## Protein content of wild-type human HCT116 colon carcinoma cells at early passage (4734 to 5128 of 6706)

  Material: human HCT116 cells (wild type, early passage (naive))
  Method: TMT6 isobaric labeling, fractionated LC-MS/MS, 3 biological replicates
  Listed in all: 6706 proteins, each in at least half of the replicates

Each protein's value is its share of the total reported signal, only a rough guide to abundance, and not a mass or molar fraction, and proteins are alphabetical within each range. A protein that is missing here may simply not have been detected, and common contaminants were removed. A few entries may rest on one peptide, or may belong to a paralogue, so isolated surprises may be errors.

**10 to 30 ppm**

  A0A087WZ62, Mannosyltransferase
  ACYP2
  ADAM15
  ADNP2
  ADPGK
  AGAP1
  AGO3
  AGTRAP
  AHDC1
  AHR
  AIF1L
  AKAP10
  ALKBH2
  AMOTL1
  ANKRD11
  ANKRD27
  ANKRD28
  AP1G2
  AP3M2
  AP4M1
  APLP2
  APOBEC3C
  ARL6IP1
  ARRB1
  ATAD3B
  ATG101
  ATP13A3
  ATP5F1D
  ATP5SL
  ATPAF2
  B3GAT3
  BCAS3
  BCL2L1
  BCL9L
  BET1L
  BRAF
  BRF1
  BRIP1
  BRMS1
  BUB1
  C11ORF54
  C1orf122
  C2orf49
  C2orf76
  C6ORF203
  CABIN1
  CACUL1
  CCDC174
  CCDC85C
  CCNA2
  CCS
  CDAN1
  CDC25B
  CDIPT
  CDK5RAP2
  CDR2L
  CDS2
  CEBPB
  CEP78
  CHDH
  CHPF
  CHST14
  CHURC1-FNTB
  CIC
  CLEC16A
  CLK1
  CLSTN1
  COX11
  COX7C
  CPVL
  CRBN
  CRLF3
  CRTC2
  CSNK1G2
  CTBS
  CTSH
  CTSL
  CUEDC2
  CXXC1
  CYBC1
  CYP20A1
  DAB2IP
  DAGLB
  DAPK3
  DCTN5
  DDX11
  DENND6A
  DFFA
  DGAT1
  DHDDS
  DHRS1
  DHRS3
  DHRS7B
  DNAJC15
  DPH7
  DVL3
  DYNLRB1
  E2F3
  EFCAB14
  EFR3A
  EIF5A2
  EMC4
  EML1
  ENGASE
  EP300
  ERAP1
  ERCC1
  ERCC4
  ERCC5
  ESPL1
  ESRP2
  EXOG
  EXTL3
  FAM118B
  FAM133B
  FAM83F
  FASTKD5
  FBXO18
  FBXO45
  FCF1
  FCSK
  FHIT
  FHL2
  FIGNL1
  GALT
  GDAP2
  GGA2
  GID4
  GINS4
  GM2A
  GNA12
  GNB1
  GOLGA1
  GOLT1B
  GPATCH1
  GPBP1
  GRK6
  GTF2A1
  GTPBP3
  GUK1
  H3BQF6, Methyltransferase domain-containing protein
  H6PD
  HAX1
  HEATR5A
  HMGN4
  HPSE
  HSD17B8
  HYCC1
  IBTK
  IFITM3
  IFRD2
  IFT140
  IFT88
  ING1
  ING3
  INO80
  INPP4A
  INTS15
  ISG20L2
  KATNA1
  KCTD14
  KCTD9
  KDM1B
  KIF3C
  KIF5A
  KLF16
  KLHL26
  KLHL36
  KYAT1
  LARP1B
  LIAS
  LIG4
  LMAN2L
  LPCAT1
  LRIF1
  LYRM7
  LYSMD2
  MACO1
  MAL2
  MANBA
  MARCKSL1
  MBLAC2
  MCRIP1
  MED13
  MED27
  METTL10
  METTL8
  MFN1
  MGRN1
  MICALL2
  MIS12
  MLF2
  MLLT1
  MLX
  MPG
  MPLKIP
  MROH1
  MRPL10
  MTARC2
  MTBP
  MTFR1L
  MTG2
  MTM1
  MTMR2
  MUM1
  MYL6B
  NAB1
  NANP
  NAT14
  NAXD
  NCKIPSD
  NDUFB11
  NEBL
  NEU1
  NISCH
  NKAP
  NKIRAS1
  NOTCH1
  NR2C2AP
  NRAS
  NRBF2
  NRDE2
  NUPL2
  OGFOD2
  PAAF1
  PABIR2
  PAK6
  PALM
  PARP12
  PCGF2
  PCIF1
  PDCD2
  PDK2
  PDSS1
  PDSS2
  PEAK1
  PEX1
  PEX16
  PFKFB4
  PGM2L1
  PHF21A
  PHLDA1
  PIAS4
  PIGG
  PIK3AP1
  PISD
  PITPNC1
  PLCD1
  PLEKHA1
  PLPP2
  PODXL
  POLG2
  POLR1D
  POLR3D
  POM121C
  PPP1R16A
  PPP6R2
  PRKAG2
  PRKCZ
  PROM1
  PRR14L
  PRR5
  PRUNE1
  PTGR3
  PTMS
  PTPRE
  PTPRK
  PXMP2
  QKI
  QPCTL
  R3HDM1
  RAB11FIP5
  RAB31
  RAB3IP
  RAB5B
  RAC2
  RAD9A
  RAMAC
  RBM4B
  RCOR3
  RETREG3
  RHBDF2
  RHOBTB3
  RHOF
  RHOT1
  RIC1
  RNF139
  RNF141
  RNPC3
  RPS27L
  RSAD1
  RUNX1
  RXRB
  RYBP
  SAC3D1
  SAMD4B
  SCAI
  SEPTIN3
  SERPINB8
  SGF29
  SGK3
  SH3BP5L
  SHKBP1
  SHQ1
  SIPA1L1
  SIRT5
  SIRT7
  SKA1
  SKAP2
  SKI
  SLC12A6
  SLC19A1
  SLC20A1
  SLC25A33
  SLC30A5
  SLC35A4
  SLC35F2
  SLC49A4
  SLC5A6
  SMYD4
  SNUPN
  SORT1
  SOWAHC
  SPC25
  SPCS3
  SPOP
  ST20-MTHFS
  STARD9
  STEAP3
  STX16
  STX2
  SUCO
  TAF1A
  TAF7
  TBC1D17
  TBCEL
  TDP1
  TECPR1
  TERF1
  TEX30
  TFDP1
  TIMM29
  TLCD3A
  TLE3
  TMCC1
  TMEM102
  TMEM131
  TMEM201
  TMEM230
  TMEM51
  TNFRSF6B
  TNIP1
  TOE1
  TOM1
  TP53
  TRADD
  TRAF7
  TRAFD1
  TRAPPC13
  TRIM11
  TRIM21
  TRIM24
  TRIM59-IFT80
  TSC1
  TTC17
  TXNDC17
  UBE2A
  UBE2E1
  UBE2J2
  UFD1L
  UFM1
  URGCP
  USP13
  USP6NL
  VAMP3
  VPS39
  VRK3
  WASH3P
  WDR62
  WDR7
  WDR73
  WDSUB1
  WRB
  WWP1
  XPA
  ZBTB10
  ZBTB33
  ZC3H7A
  ZCCHC4
  ZNF292
  ZNF316
  ZNF48
  ZNF593
  ZNF687
  ZWINT